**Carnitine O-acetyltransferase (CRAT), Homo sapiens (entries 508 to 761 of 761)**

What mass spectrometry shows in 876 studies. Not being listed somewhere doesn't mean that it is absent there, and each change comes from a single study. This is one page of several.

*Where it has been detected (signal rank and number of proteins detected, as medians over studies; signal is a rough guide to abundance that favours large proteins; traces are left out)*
induced pluripotent stem cells: rank 4700 of 8000 (5 studies, 4000 to 6100)
HCT116 cells: rank 4100 of 6000 (5 studies, 3000 to 5500)
BLM cells: rank 4700 of 7700 (1 study)
A2780 cells: rank 4700 of 7600 (2 studies, 4600 to 4800)
BE(2)-C cells: rank 4700 of 7400 (1 study)
SKM-1 cells: rank 4200 of 6000 (1 study)
SK-MEL-2 cells: rank 4400 of 6600 (1 study)
U1 cells (Homo sapiens with Human immunodeficiency virus 1): rank 4400 of 6400 (1 study)
LPS141 cells: rank 4500 of 6600 (1 study)
SW1463 cells: rank 5300 of 8600 (1 study)
MD55A3 cells: rank 5100 of 7700 (1 study)
KCNR cells: rank 5500 of 8700 (1 study)
lymphoma cell lines: rank 5600 of 9100 (1 study)
SK-MEL-147 cells: rank 5400 of 8000 (1 study)
LP-1 cells: rank 5500 of 8100 (1 study)
HEK293 Flp-In cells: rank 5600 of 8400 (1 study)
MAST109 cells: rank 5700 of 8700 (1 study)
embryoid bodies: rank 6000 of 9500 (1 study)
Mast97 cells: rank 6000 of 8700 (1 study)
T-REx-293 cells: rank 6200 of 8900 (1 study)

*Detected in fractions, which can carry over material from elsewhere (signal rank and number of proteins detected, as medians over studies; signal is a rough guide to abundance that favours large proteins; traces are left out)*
skeletal muscle, mitochondria-enriched fraction: rank 120 of 1100 (1 study)
liver, low-speed pellet: rank 240 of 3600 (1 study)
cerebral cortex, sarkosyl-insoluble fraction: rank 170 of 1800 (1 study)
substantia nigra, synaptosomes: rank 160 of 1100 (1 study)
glioblastoma cells, mitochondria-associated membranes: rank 500 of 7500 (1 study)
angular gyrus, sarkosyl-insoluble fraction: rank 560 of 7500 (1 study)
spinal cord, synaptoneurosomes: rank 530 of 5500 (1 study)
retinal pigment epithelium, mitochondria-enriched fraction: rank 510 of 4100 (1 study)
liver, microsomes: rank 560 of 3800 (1 study)
brain white matter, myelin: rank 620 of 4600 (1 study)
white matter, extracellular vesicles: rank 580 of 3500 (1 study)
angular gyrus, Sarkosyl-soluble fraction: rank 640 of 4000 (1 study)
MOLM-13 cells, mitochondria: rank 490 of 2100 (1 study)
SH-SY5Y cells, mitochondria: rank 610 of 3000 (1 study)
middle frontal gyrus, membranes: rank 470 of 1700 (1 study)
engineered vascular tissue, ECM-enriched extract (guanidine): rank 1100 of 7800 (1 study)
cerebral cortex, synaptoneurosomes: rank 930 of 5400 (1 study)
brain, sarkosyl-insoluble fraction: rank 660 of 2500 (1 study)
liver, RIPA-soluble fraction: rank 640 of 2200 (1 study)
engineered vascular tissue, soluble extract: rank 1300 of 8100 (1 study)
iPSC-derived cortical neurons, insoluble fraction: rank 860 of 3200 (1 study)
foreskin fibroblasts, cytoplasm: rank 1200 of 5900 (1 study)
fibroblasts, organelles: rank 1500 of 6700 (1 study)
fibroblasts, organelles (Homo sapiens with Murine respirovirus): rank 1700 of 6700 (1 study)
fibroblasts, nucleus: rank 1900 of 6600 (1 study)
fibroblasts, nucleus (Homo sapiens with Murine respirovirus): rank 2000 of 6600 (1 study)

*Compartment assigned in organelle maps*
mitochondrion: NCI-H1975 cells, NCI-H2009 cells, Flp-In 293 cells, MRC-5 cells, fibroblasts, HFFF2 cells, liver, HEK293 cells, SGBS adipocytes, THP-1 cells, iPSC-CMs, A549 cells

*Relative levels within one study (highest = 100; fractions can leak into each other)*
thyroid cancer cells 100, central nervous system cancer cell lines 97, prostate cancer cell lines 97, pleura cancer cell lines 86, down to esophagus cancer cell lines 22
SK-BR-3 cells 100, BT-549 cells 87, HCC1569 cells 79, HCC1187 cells 70, down to MCF7 cells 27
HCC1419 cells 100, T47D cells 40, MDA-MB-157 cells 33, SUM149PT cells 21, down to MCF7 cells 13
SUM185PE cells 100, MDA-MB-453 cells 79, HCC2157 cells 36, BT-549 cells 33, down to HCC1937 cells 20
hepatocytes 100, Kupffer cells 10, hepatic stellate cells 4, liver sinusoidal endothelial cells 2
foreskin fibroblasts 100, embryoid bodies 34, induced pluripotent stem cells 13
RKO cells 100, HT-29 cells 36, induced pluripotent stem cells 18
foreskin fibroblasts 100, embryoid bodies 46, embryonic stem cells 41
OCI-AML3 cells 100, MM1 cells 86, Kasumi-1 cells 63, KG-1a cells 63, down to HEL92.1.7 cells 9
SK-MEL-3 cells 100, RPMI-7951 cells 78, G-361 cells 71, SH-4 cells 71, down to SK-MEL-1 cells 28
LC4-1 cells 100, COG-LL-355h cells 94, MHH-CALL-3 cells 87, COG-LL-394h cells 85, down to DND-41 cells 12
foreskin fibroblasts 100
SK-BR-3 cells membranes 100
fractions of trophectoderm stem cells: nanovesicles 100, whole 45
CAL-33 cells 100, SK-N-AS cells 78, HEK293T cells 34, Jurkat cells 6
RPE1 cells 100, HEK293T cells 41, U2OS cells 17, HCT116 cells 15
SNU-387 cells 100, HuH-1 cells 91, HepG2 cells 87, PLC/PRF/5 cells 67, down to HLE cells 4
NCI-H1975 cells 100, NCI-H2030 cells 83, SK-MEL-2 cells 42, Jurkat cells 38, down to MCF7 cells 15
MIA PaCa-2 cells 100, AsPC-1 cells 44, PANC-1 cells 19, HPAC cells 17, down to SW1990 cells 7
RKO cells 100, GAMG cells 62, LNCaP cells 60, HepG2 cells 45, down to U2OS cells 1
SNU-387 cells 100, HuH-1 cells 92, HepG2 cells 88, PLC/PRF/5 cells 67, down to HLE cells 4
terminal ileum 100, proximal colon 25, distal colon 24
fractions of MDA-MB-231 cells: motile vesicles 100, blebbisomes 53, small extracellular vesicles 15, large extracellular vesicles 13

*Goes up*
6 Gy irradiation (48 h) vs untreated, in PBRM1 knockout cells, in human 1BR3-hTERT immortalized fibroblasts: 1.6x (n=2)
22Rv1 prostate cancer cells vs benign RWPE-1 cells, both in MEM, in human 22Rv1 prostate cancer cells vs human RWPE-1 benign prostate epithelial cells: 8.4x (n=3)
triple-negative breast tumor vs matched adjacent non-tumor tissue, in surgically resected breast tissue from patients with triple-negative breast cancer: 2.4x (n=9)
20 µM E2 vs untreated, in human BT474 breast cancer cells: 1.7x (n=4)
BT-549 triple-negative breast cancer cells vs non-tumorigenic MCF-10A cells, in human BT-549 breast cancer cells vs human MCF-10A breast epithelial cells: 8.1x (n=9)
day 25 vs day 0 of differentiation, in human cerebral organoids derived from stem cells: 1.4x (n=4)
day 43 vs day 0 of differentiation, in human cerebral organoids derived from stem cells: 1.4x (n=4)
day 70 vs day 0 of differentiation, in human cerebral organoids derived from stem cells: 1.7x (n=4)
day 120 vs day 0 of differentiation, in human cerebral organoids derived from stem cells: 2x (n=4)
cortical organoids (IDMA medium) vs undifferentiated iPSCs, in 10-week cortical organoids differentiated from human induced pluripotent stem cells vs human induced pluripotent stem cells (UCLiOO017-A-1 line): 61x (n=3)
cortical organoids (BrainPhys medium) vs undifferentiated iPSCs, in 10-week cortical organoids differentiated from human induced pluripotent stem cells vs human induced pluripotent stem cells (UCLiOO017-A-1 line): 80x (n=3)
STM METTL3 inhibitor vs DMSO, in cultured human cells: 1.3x (n=4)
conversion into adipocyte-like cells vs non-converted fibroblasts, in normal human dermal fibroblasts cultured in vitro: 24x (n=6)
14 days of differentiation (PBS) vs undifferentiated, in human neural stem cells differentiated in culture for 14 days vs human neural stem cells in culture: 2.1x (n=3)
30 days of differentiation vs undifferentiated stem cells, in human neocortex-derived neuroepithelial stem cell cultures: 3.1x (n=3)
60 days of differentiation vs undifferentiated stem cells, in human neocortex-derived neuroepithelial stem cell cultures: 3.5x (n=3)
90 days of differentiation vs undifferentiated stem cells, in human neocortex-derived neuroepithelial stem cell cultures: 4x (n=3)
120 days of differentiation vs undifferentiated stem cells, in human neocortex-derived neuroepithelial stem cell cultures: 2.6x (n=2)
rosiglitazone vs solvent control, in adipocytes differentiated in culture from stromal vascular fraction cells of human subcutaneous adipose tissue: 5.1x (n=7)
embryoid bodies vs iPSCs, in embryoid bodies differentiated from human hi12 iPSCs vs human hi12 induced pluripotent stem cells: 2.6x (n=3)
doxycycline-induced EWSR1-FLI1 knockdown vs untreated, in human EW-22 Ewing sarcoma cells with doxycycline-inducible EWSR1-FLI1 shRNA: 1.6x (n=3)
doxycycline-induced EWSR1-FLI1 knockdown vs untreated, in human EW-7 Ewing sarcoma cells with doxycycline-inducible EWSR1-FLI1 shRNA: 1.6x (n=3)
YRDC knockdown vs control knockdown, both in high threonine medium, in human GSC456 glioblastoma stem cells: 1.4x (n=4)
gefitinib-resistant HCC827/GR vs parental HCC827, in human HCC827 lung adenocarcinoma cells: 3.2x (n=3)
COX6B1 knockout vs wild type, in human HEK293 cells: 1.8x (n=3)
NDUFA8 knockout vs wild type, in human HEK293T cells: 1.5x (n=3)
TIMMDC1 knockout vs wild type, in human HEK293T cells: 1.5x (n=3)
narciclasine (24 h) vs DMSO, in human HMC3 microglial cells: 1.5x (n=3)
Torin2 (24 h) vs DMSO, in human HMC3 microglial cells: 1.8x (n=3)
PHD2 and GSTP1 double knockout vs control, in human HT29 colorectal cancer cells: 1.6x (n=3)
replicative senescent vs proliferative, in NP-40-insoluble fraction of human IMR90 lung fibroblasts: 1.6x (n=4)
replicative senescent vs proliferative, both ATP-supplemented, in NP-40-insoluble fraction of human IMR90 lung fibroblasts: 1.7x (n=4)
replicative senescent vs proliferative, in total lysate of human IMR90 lung fibroblasts: 1.6x (n=4)
serum starvation (0.01% FBS, 1 day) vs complete medium, in proliferative early-passage human IMR90 lung fibroblasts: 1.6x (n=3)
induced hepatocytes vs iPSCs, both control, in induced hepatocytes differentiated from human iPSCs in culture vs human induced pluripotent stem cells: 9.8x (n=5)
Ngn2-induced neurons (18 days) vs hiPSCs, in human hiPSC-derived Ngn2-induced neurons vs human hiPSCs: 52x (n=2)
differentiation time point 10 vs time point 1, in human iPSC-derived NGN2-induced glutamatergic neurons: 5x (n=2)
day 1 vs day 0 of neuronal differentiation, in H9 human embryonic stem cells differentiating into induced neurons by NGN2 induction: 1.5x (n=2)
day 2 vs day 0 of neuronal differentiation, in H9 human embryonic stem cells differentiating into induced neurons by NGN2 induction: 3.7x (n=2)
day 4 vs day 0 of neuronal differentiation, in H9 human embryonic stem cells differentiating into induced neurons by NGN2 induction: 4.9x (n=2)
day 6 vs day 0 of neuronal differentiation, in H9 human embryonic stem cells differentiating into induced neurons by NGN2 induction: 5.7x (n=2); this study has 4 more such comparisons
9 days of differentiation vs undifferentiated iPSCs, in human iPSC-derived NGN2-induced glial-free excitatory neurons (igNeurons) differentiated from iPSCs: 4x (n=3)
day 40 neurons vs undifferentiated iPSCs, in human iPSC-derived NGN2-induced glial-free excitatory neurons (igNeurons) differentiated from iPSCs: 9.3x (n=3)
day 7 of neuronal induction vs undifferentiated iPSCs, in human iPSC-derived cells carrying doxycycline-inducible NGN2, cultured feeder-free: 11x (n=3)
day 14 of neuronal induction vs undifferentiated iPSCs, in human iPSC-derived cells carrying doxycycline-inducible NGN2, cultured feeder-free: 11x (n=3)
JC polyomavirus infection (day 21) vs mock infection, in small extracellular vesicles from the supernatant of human iPSC-derived astrocytes: 1.8x (n=4)
JC polyomavirus infection (day 28) vs mock infection, in small extracellular vesicles from the supernatant of human iPSC-derived astrocytes: 2.1x (n=4)
iPSC-derived endothelial cells (day 21) vs undifferentiated iPSCs, in human iPSC-derived endothelial cells vs human induced pluripotent stem cells: 2.2x (n=3)
day 17 of differentiation vs day 0, in human induced pluripotent stem cells differentiated into keratinocytes in culture: 1.8x (n=5)
day 3 of neuronal differentiation vs undifferentiated iPSCs, in human KOLF2.1J iPSCs differentiated into neurons in culture: 1.6x (n=5)
day 7 of neuronal differentiation vs undifferentiated iPSCs, in human KOLF2.1J iPSCs differentiated into neurons in culture: 4.2x (n=5)
day 10 of neuronal differentiation vs undifferentiated iPSCs, in human KOLF2.1J iPSCs differentiated into neurons in culture: 4.4x (n=5)
day 14 of neuronal differentiation vs undifferentiated iPSCs, in human KOLF2.1J iPSCs differentiated into neurons in culture: 4.1x (n=5); this study has 2 more such comparisons
day 5 vs day 3 of doxycycline-induced NGN3 differentiation, in human NGN3-inducible iPSC-derived neurons (NGN3m line) differentiated in culture: 5.2x (n=3)
day 7 of differentiation vs day 0 iPSCs, in human Ff-I01 iPSCs differentiated into hepatocyte-like cells in 2D culture: 1.4x (n=3)
day 9 of differentiation vs day 0 iPSCs, in human Ff-I01 iPSCs differentiated into hepatocyte-like cells in 2D culture: 1.4x (n=3)
day 11 of differentiation vs day 0 iPSCs, in human Ff-I01 iPSCs differentiated into hepatocyte-like cells in 2D culture: 3x (n=3)
day 13 of differentiation vs day 0 iPSCs, in human Ff-I01 iPSCs differentiated into hepatocyte-like cells in 2D culture: 8.7x (n=3); this study has 2 more such comparisons
basal-out suspension culture vs Matrigel culture, both in differentiation medium for 6 days, in human jejunal enteroids derived from adult stem cells: 1.8x (n=4)
apical-out suspension culture vs Matrigel culture, both in differentiation medium for 6 days, in human jejunal enteroids derived from adult stem cells: 2.4x (n=4)
pitavastatin (24 h) vs DMSO, in BRAF-inhibitor resistant cells, in human K029A melanoma cells: 1.8x (n=3)
PMA vs untreated, in SNORD98-inactivated cells, in human K562 cells with SNORD98 gene inactivated: quantified only in SNORD98 KO PMA (n=4)
differentiation day 1 (24 h) vs proliferating myoblasts (day -1), in immortalized human KM155C25 skeletal muscle satellite cells: 1.4x (n=3)
differentiation day 2 (48 h) vs proliferating myoblasts (day -1), in immortalized human KM155C25 skeletal muscle satellite cells: 1.5x (n=3)
differentiation day 3 (72 h) vs proliferating myoblasts (day -1), in immortalized human KM155C25 skeletal muscle satellite cells: 1.6x (n=3)
differentiation day 4 (96 h) vs proliferating myoblasts (day -1), in immortalized human KM155C25 skeletal muscle satellite cells: 1.8x (n=3)
hepatocellular carcinoma vs intrahepatic cholangiocarcinoma on normal liver, in fresh-frozen tumour tissue from patients with liver or bile duct cancers: 4.8x (n=6)
LNCaP prostate cancer cells vs benign RWPE-1 cells, both in MEM, in human LNCaP prostate cancer cells vs human RWPE-1 benign prostate epithelial cells: 4.1x (n=3)
compound T (48 h) vs DMSO, in human LNCaP cells: 1.6x (n=3)
day 15 of differentiation vs day 0, wild type, in human LUHMES cells differentiated towards neurons in culture: quantified only in WT day 15 (n=3)
co-culture with neural progenitor cells vs spheroids alone, in human MCF-7 breast cancer cells FACS-sorted from 3D spheroids: 1.9x (n=4)
tamoxifen-resistant (TAMR) vs parental, both serum-starved and unstimulated, in human MCF7 breast cancer cells: 1.5x (n=3)
CD44 siRNA knockdown vs control, in human MDA-MB-231 breast cancer cells: 1.5x (n=3)
palbociclib (7 days) vs DMSO, in serum-containing medium, in human MDA-MB-231 breast cancer cells: 2.5x (n=2)
palbociclib (7 days) vs DMSO, serum-free medium for the last 24 h, in human MDA-MB-231 breast cancer cells: 2.2x (n=3)
doxycycline-induced EWSR1-FLI1 knockdown vs untreated, in human MHH-ES-1 Ewing sarcoma cells with doxycycline-inducible EWSR1-FLI1 shRNA: 2.2x (n=3)
dexamethasone plus spironolactone 10 µM vs solvent control, in human MM1.S multiple myeloma cells: 1.6x (n=4)
E14 (1 µM, 18 h) vs DMSO, in human MM.1S multiple myeloma cells: 1.7x (n=4)
100 nM crenolanib vs DMSO control, in human MOLM-14 acute myeloid leukemia cells: 1.4x (n=3)
crenolanib plus HPI-1 combination vs DMSO control, in human MOLM-14 acute myeloid leukemia cells: 1.4x (n=3)
day 10 vs day 1 of differentiation, with IGF1, in primary human myotubes differentiated in culture from skeletal muscle myoblasts in serum-free medium: 1.6x (n=4)
EZH2 inhibitor vs DMSO, in human OCI-Ly18 diffuse large B cell lymphoma cells: 2.7x (n=4)
DOT1L inhibitor plus EZH2 inhibitor vs DMSO, in human OCI-Ly18 diffuse large B cell lymphoma cells: 1.7x (n=4)
doxycycline-induced CDS2 knockout vs DMSO vehicle, in human OMM2.5 uveal melanoma cells expressing Cas9 with a doxycycline-inducible CDS2 sgRNA: 1.4x (n=3)
BCL2 inhibitor (72 h) vs DMSO, in human high-grade serous ovarian cancer cells: 2.2x (n=3)
MEK inhibitor (72 h) vs DMSO, in human high-grade serous ovarian cancer cells: 1.5x (n=3)
RMC-7977 (168 h) vs DMSO, in human PANC-1 pancreatic cancer cells: 1.9x (n=3)
day 59 duct-like organoids vs day 13 pancreatic progenitors, in pancreatic cells differentiated in vitro from human embryonic stem cell line HUES8: 2.1x (n=3)
500 nM brequinar (7 days) vs DMSO, in human PaTu-8902 pancreatic cancer cells: 1.3x (n=3)
5 uM brequinar (24 h) vs DMSO, in human PaTu-8988T pancreatic cancer cells: 1.9x (n=3)
day 3 vs day 0 of neuronal induction, 2D culture, in human ReNcell neural stem cells differentiated into neurons: 1.8x (n=2)
day 8 vs day 0 of neuronal induction, 2D culture, in human ReNcell neural stem cells differentiated into neurons: 2.6x (n=2)
day 18 vs day 0 of neuronal induction, 2D culture, in human ReNcell neural stem cells differentiated into neurons: 2.9x (n=2)
day 3 vs day 0 of neuronal induction, 3D culture, in human ReNcell neural stem cells differentiated into neurons: 1.6x (n=2); this study has 2 more such comparisons
retinoic acid (7 days) vs vehicle, in human SH-SY5Y neuroblastoma cells: quantified only in RA 7 d (n=3)
differentiated vs undifferentiated, wild type, in human SH-SY5Y neuroblastoma cells: 1.8x (n=3)
FT671 vs DMSO, undifferentiated, in human SH-SY5Y neuroblastoma cells: 1.7x (n=3)
retinoic acid in 10% FBS for 6 days vs undifferentiated, in human SH-SY5Y neuroblastoma cells: 3.3x (n=3)
retinoic acid then retinoic acid plus TPA in 10% FBS for 6 days vs undifferentiated, in human SH-SY5Y neuroblastoma cells: 3.5x (n=3)
retinoic acid in 3% FBS for 6 days vs undifferentiated, in human SH-SY5Y neuroblastoma cells: 2.3x (n=3)
retinoic acid then retinoic acid plus TPA in 3% FBS for 6 days vs undifferentiated, in human SH-SY5Y neuroblastoma cells: 2.6x (n=3)
differentiation for 10 days vs undifferentiated, wild type, in human SH-SY5Y neuroblastoma cells: 1.9x (n=3)
2 days after wounding vs 1 day after wounding, in full-thickness skin biopsies from leg wounds of healthy older adults: 1.4x (n=14)
8 days vs 0 min of differentiation, in human pluripotent stem cells differentiating into cerebral organoids: 2.1x (n=4)
acidic pH 6.4 vs pH 7.4, both in hypoxia, in human SW1222 colorectal cancer cells: 1.5x (n=3)
oxaliplatin vs untreated, both with scramble siRNA, in human SW620 colorectal cancer cells: 5.2x (n=3)
SW620 vs SW480 cells, in human SW620 colorectal adenocarcinoma cells vs human SW480 colorectal adenocarcinoma cells: 1.5x (n=3)
day 60 vs day 40, in intact dorsal forebrain-enriched telencephalic organoids grown from human H9 embryonic stem cells: 1.3x (n=3)
Sertoli cell only syndrome vs obstructive azoospermia with normal spermatogenesis, in formalin-fixed paraffin-embedded testis biopsies from men with azoospermia: 2.9x (n=9)
Semliki Forest virus infection vs mock, in human THP-1 cells: 1.6x (n=4)
PMA-differentiated M0 macrophages vs undifferentiated THP-1 monocytes, in PMA-differentiated human THP-1 macrophages vs human THP-1 cells: 2.5x (n=3)
temozolomide for 6 days vs untreated, in human U251 glioblastoma cells under continuous temozolomide treatment: 1.6x (n=5)
aging vs control, in human WI-38 fibroblast cells: 1.9x

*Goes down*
Alzheimer's disease vs age-matched controls, in angular gyrus of human brain, sarkosyl-insoluble fraction: 1.5x (n=44)
EBV infection (2 days) vs uninfected, in primary B cells isolated from human peripheral blood and cultured: 1.5x (n=3)
EBV infection (4 days) vs uninfected, in primary B cells isolated from human peripheral blood and cultured: 2.1x (n=3)
EBV infection (7 days) vs uninfected, in primary B cells isolated from human peripheral blood and cultured: 2.3x (n=3)
EBV infection (14 days) vs uninfected, in primary B cells isolated from human peripheral blood and cultured: 2x (n=3)
EBV infection (28 days) vs uninfected, in primary B cells isolated from human peripheral blood and cultured: 2.4x (n=3)
DZNep vs vehicle, mock-infected, in primary normal human bronchial epithelial cells (NHBE) grown in culture: 1.5x (n=6)
3D culture vs 2D culture, in human C3A hepatocellular carcinoma cells: 1.9x (n=3)
hESC-macrophage engraftment vs no macrophages, day 3, in engineered cardiac microtissues from human embryonic stem cell-derived cardiomyocytes and fibroblasts: 1.6x (n=7)
FBL knockdown vs scrambled control, 48 h, in cultured human cells: 1.3x (n=3)
FBL knockdown vs scrambled control, 96 h, in cultured human cells: 1.4x (n=3)
GC7 vs untreated, in human DU145 prostate cancer cells: 1.7x (n=3)
neoplastic parenchyma vs histologically healthy acinar parenchyma, in microdissected parenchymal regions of pancreas from pancreatic ductal adenocarcinoma patients: 5x (n=9)
BRG1 knockout after 8 months vs early time point, in human HCT116 colorectal cancer cells: 1.8x (n=2)
L444P GCase overexpression vs empty vector, in human Flp-In T-REx HEK293 cells inducibly expressing V5-FLAG-tagged GCase or empty vector: 1.3x (n=2)
ATP5F1B knockout vs wild type, in human HEK293 cells: 1.6x (n=3)
chronic heat stress 39 °C for 1 day vs 37 °C, wild type, in human HEK293T cells: 2x (n=3)
NDUFS2 knockout vs wild type, in human HEK293T cells: 1.5x (n=3)
HNF4A DNA-binding domain deletion vs wild type, at day 9, in hepatic progenitor cells (day 9 of differentiation) derived from human embryonic stem cells: 4.5x (n=4)
HNF4A DNA-binding domain deletion vs wild type, at day 16, in immature hepatocytes (day 16 of differentiation) derived from human embryonic stem cells: 6.7x (n=4)
25 µM mitragynine (24 h) vs DMSO vehicle, in human HT-29 colorectal adenocarcinoma cells: 1.8x (n=5)
ulcer edge vs paired non-involved tissue, in ileal biopsies from patients with Crohn's disease: 1.6x (n=8)
hydrogen peroxide (2 h, lysed 24 h later) vs untreated, in proliferative early-passage human IMR90 lung fibroblasts: 2x (n=3)
iPSC 201B7 vs parental dermal fibroblasts, in human induced pluripotent stem cells 201B7 vs human dermal fibroblasts HDF1388 in culture: 8.5x (n=3)
chronic BRAF-inhibitor resistant vs parental, both DMSO-treated, in human K029A melanoma cells: 1.9x (n=3)
pitavastatin plus GGPP vs pitavastatin alone, in BRAF-inhibitor resistant cells, in human K029A melanoma cells: 1.7x (n=3)
polyomavirus BK nephropathy vs stable graft function control, in formalin-fixed paraffin-embedded kidney transplant biopsies from patients: 3.7x (n=5, technical repeats)
day 34 vs day 22 of differentiation, in kidney organoids differentiated from human induced pluripotent stem cells: 2.1x (n=3)
hepatocellular carcinoma tumor vs adjacent non-tumor tissue, in liver tissue from patients with hepatocellular carcinoma: 2x (n=124)
lymphocyte-rich hepatocellular carcinoma vs adjacent normal tissue, in formalin-fixed paraffin-embedded liver tissue from patients with hepatocellular carcinoma: 2x (n=13)
severe alcohol-related hepatitis vs healthy liver, in RIPA-soluble protein fraction of human liver tissue: 1.6x (n=11)
MALAT1 knockdown vs negative control, in human LM3 hepatocellular carcinoma cells: 2x (n=3)
squamous cell carcinoma vs adenocarcinoma, in early-stage non-small cell lung cancer tumours: 1.4x (n=32)
large cell neuroendocrine carcinoma vs adenocarcinoma, in early-stage non-small cell lung cancer tumours: 1.6x (n=10)
acinar cell carcinoma vs normal, in formalin-fixed paraffin-embedded pancreas tissue from people: 2.5x (n=9)
pancreatoblastoma vs normal, in formalin-fixed paraffin-embedded pancreas tissue from people: 8.4x (n=9)
pancreatic ductal adenocarcinoma vs normal, in formalin-fixed paraffin-embedded pancreas tissue from people: 15x (n=9)
pancreatoblastoma vs acinar cell carcinoma, in formalin-fixed paraffin-embedded pancreas tissue from people: 3.5x (n=10)
compound T (48 h) vs DMSO, in human PC3 cells: quantified only in PC3 DMSO (n=3)
castration-resistant LNCaP-AI vs hormone-naive LNCaP tumours, in orthotopic tumours from human LNCaP prostate cancer cells grown in the prostate of male nude mice: 15x (n=3)
48 h after enzymatic dissociation vs undissociated monolayer, in human induced pluripotent stem cell-derived retinal pigment epithelium monolayers: 1.3x (n=3)
BAP1 overexpression vs control, after syncytiotrophoblast differentiation, in syncytiotrophoblasts differentiated in culture from human trophoblast stem cells: 1.8x (n=3)
temozolomide for 21 days vs untreated, in human U251 glioblastoma cells under continuous temozolomide treatment: 1.9x (n=5)
severe obesity vs non-obese controls, in visceral abdominal adipose tissue of adults: 1.5x (n=16)

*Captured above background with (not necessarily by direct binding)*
PHB2-BirA*-Flag pull-down vs BirA*-Flag alone, in streptavidin pull-downs from human cultured cells expressing BirA*-Flag fusions: 7.4x (n=3)
MTS-APEX2 labelling pull-down vs negative control, in streptavidin pull-downs of biotin-labelled proteins from human HEK293 cells expressing mitochondrial matrix-targeted APEX2: quantified only in MTS-APEX2 (n=3)
endocytosed biotinylated capture vs control capture, hypoxia, in streptavidin pull-downs from patient-derived glioblastoma culture U3047MG: quantified only in Endocytosed hypoxia (n=3)

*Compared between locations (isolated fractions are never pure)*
embryonal carcinoma cells vs foreskin fibroblasts, in Homo sapiens: quantified only in Fibroblasts (n=3)
primary adipocytes vs stromal vascular fraction, in Homo sapiens: 1.5x higher (n=7)
density fraction 7 (mitochondria-enriched EVs) vs fraction 4 (endo-lysosomal-enriched EVs), in extracellular vesicles isolated by density gradient from postmortem brain tissue of individuals with Alzheimer's disease: 3.4x higher (n=8)
density fraction 8 vs fraction 1, in extracellular vesicles isolated by density gradient from postmortem brain tissue of individuals with Alzheimer's disease: 2.8x higher (n=5)
membrane/organelle fraction vs cytosol, resting cells, in Homo sapiens CD4+ T cells: 4.2x higher (n=3)
embryonic stem cells vs foreskin fibroblasts, in Homo sapiens: quantified only in Fibroblasts (n=3)
fibroblasts vs embryonic stem cells, in Homo sapiens: 3.5x higher (n=3)
fibroblasts vs iPSCs, in Homo sapiens: 7.9x higher (n=3)
foreskin fibroblasts vs H9 embryonic stem cells, in Homo sapiens: 1.4x higher (n=3)
foreskin fibroblasts vs HS980 embryonic stem cells, in Homo sapiens: 2.5x higher (n=3)
hepatic stellate cells vs hepatocytes, in Homo sapiens: 21x lower (n=3)
HepG2 cells vs PH5CH hepatocytes, in Homo sapiens: 1.7x higher (n=3)
HLE cells vs PH5CH hepatocytes, in Homo sapiens: 8.2x lower (n=3)
HUVECs vs iPSCs, in Homo sapiens: 2.4x higher (n=3)
liver sinusoidal endothelial cells vs hepatocytes, in Homo sapiens: 51x lower (n=3)
MoVes vs small EVs, in extracellular vesicles from human MDA-MB-231 breast cancer cells: 6.7x higher (n=3)
islets vs exocrine tissue, non-pregnant, in Homo sapiens: 3.4x lower (n=6)
RKO cells vs iPSCs, in Homo sapiens: 5.6x higher (n=3)
type II vs type I fibers, before training, in Homo sapiens skeletal muscle: 1.7x lower (n=12)
fast-twitch vs slow-twitch fibers, before training, in Homo sapiens skeletal muscle fibers: 1.6x lower (n=5)
type 2 vs type 1 fibres, before training, in Homo sapiens: 1.5x lower (n=4)
visceral vs subcutaneous adipose tissue, in Homo sapiens: 2x lower (n=32)

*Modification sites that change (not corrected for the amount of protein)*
K195 GlyGly(K) remnant of ubiquitin and ISG15 conjugation (P43155): ISG15 knockdown vs control, in lipid droplets isolated from oleic acid-treated, Mycobacterium tuberculosis-infected human THP-1 macrophages: quantified only in Control (n=3)